SCW4 (Probable family 17 glucosidase SCW4), Saccharomyces cerevisiae

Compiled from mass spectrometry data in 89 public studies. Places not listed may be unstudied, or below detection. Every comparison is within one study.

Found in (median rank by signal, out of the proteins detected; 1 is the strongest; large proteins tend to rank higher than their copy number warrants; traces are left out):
* colonies; no. 160 of 2500 (1 study)
* cultured cells; no. 760 of 3000 (79 studies, middle half 540 to 1100)

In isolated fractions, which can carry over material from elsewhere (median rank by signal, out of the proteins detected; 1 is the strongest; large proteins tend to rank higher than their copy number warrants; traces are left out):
* cultured cells, vacuoles; no. 360 of 2000 (2 studies, 230 to 480)
* cultured cells, nucleus; no. 470 of 3300 (1 study)
* cultured cells, 12,000 g pellet; no. 650 of 3600 (1 study)
* cultured cells, soluble fraction; no. 560 of 2700 (2 studies, 400 to 720)
* cultured cells, 24,000 g pellet; no. 670 of 3400 (1 study)
* cultured cells, 6,000 g pellet; no. 900 of 4000 (1 study)
* cultured cells, insoluble fraction; no. 840 of 2800 (1 study)
* cultured cells, 1,000 g pellet; no. 1100 of 3900 (1 study)
* cultured cells, 3,000 g pellet; no. 1200 of 3900 (1 study)

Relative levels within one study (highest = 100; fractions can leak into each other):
* fractions of cultured cells: whole 100, carbonate-washed membranes 75, ER membranes, Rtn1 immunoisolation 47, crude membranes 46
* fractions of cultured cells: 50 kDa filter retentate 100, 30 kDa filter retentate 51, 100 kDa filter retentate 31
* fractions of cultured cells: 12,000 g pellet 100, 6,000 g pellet 87, 24,000 g pellet 87, 3,000 g pellet 72, down to cytosol 18

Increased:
* wild-type Saccharomyces cerevisiae cells grown in SCD medium; tunicamycin (4 h) vs untreated, in rpn4 deletion cells: 2.6× (n=4)
* Saccharomyces cerevisiae chemostat cultures at dilution rate 0.2 per hour; nitrogen limitation (C/N 30) vs carbon limitation: 1.6× (n=2)
* Saccharomyces cerevisiae chemostat cultures at dilution rate 0.2 per hour; nitrogen limitation (C/N 50) vs carbon limitation: 1.7× (n=2)
* BY4741 yeast cells; NatB catalytic subunit (naa20) knockout vs wild type, both in synthetic complete medium at 30 °C: 2.3× (n=4)
* Saccharomyces cerevisiae cells; 42 °C for 60 min vs 25 °C, Hsf1-depleted Msn2/4-deleted cells: 4.2× (n=3)
* Saccharomyces cerevisiae cells; 37 °C for 60 min vs 25 °C, Hsf1-depleted Msn2/4-deleted cells: 2.1× (n=3)
* Saccharomyces cerevisiae cells; Hsf1 depletion with Msn2/Msn4 deletion vs wild type, at 42 °C for 60 min: 3.2× (n=3)
* Saccharomyces cerevisiae anchor-away strain cells; 42 °C for 30 min vs 25 °C, control strain: 2.3× (n=3); this study has 2 more such comparisons
* clarified lysate of Saccharomyces cerevisiae BY4742 cells from log-phase culture; desiccated and rehydrated soluble fraction vs total lysate: 2.2× (n=3)
* whole-cell homogenate of Saccharomyces cerevisiae (strain SSY122) cells grown in SCD medium; 8 mM DTT (2 h) vs untreated: 4.4× (n=3)
* haploid Saccharomyces cerevisiae cells grown in SCD medium; prior heat shock vs no heat shock, 1 h glucose starvation: 1.5× (n=4)

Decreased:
* chromatin fraction of alpha-factor G1-arrested Saccharomyces cerevisiae cells; Zeocin vs untreated, in wild-type cells: 1.5× (n=3)
* Saccharomyces cerevisiae W303-derived yeast cells; pho81 deletion vs wild type, both under phosphate starvation: 1.6× (n=3)
* Saccharomyces cerevisiae W303-derived yeast cells; atg13 deletion vs wild type, both under nitrogen starvation: 1.9× (n=3)
* Saccharomyces cerevisiae W303-derived yeast cells; atg13 pho81 double deletion vs wild type, both under nitrogen starvation: 1.9× (n=3)
* whole cells of Saccharomyces cerevisiae strain BY4741; oleate vs glucose as carbon source: 2.8× (n=4)
* haploid Saccharomyces cerevisiae cells grown in SCD medium; prior heat shock vs no heat shock, 1 h glucose starvation with antimycin A: 1.8× (n=4)

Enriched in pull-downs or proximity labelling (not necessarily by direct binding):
* anti-HA pull-downs from Saccharomyces cerevisiae cell lysates; HA-PUB1 mutant N pull-down vs background control pull-down: 8.6× (n=5)
* FTP affinity purifications from Saccharomyces cerevisiae cells; wild-type uS5-FTP pull-down vs FTP alone: 4.1× (n=4)
* GFP-trap pull-downs from Saccharomyces cerevisiae W303 cells; Mcm4-GFP pull-down vs untagged control, both untreated: 3.5× (n=4)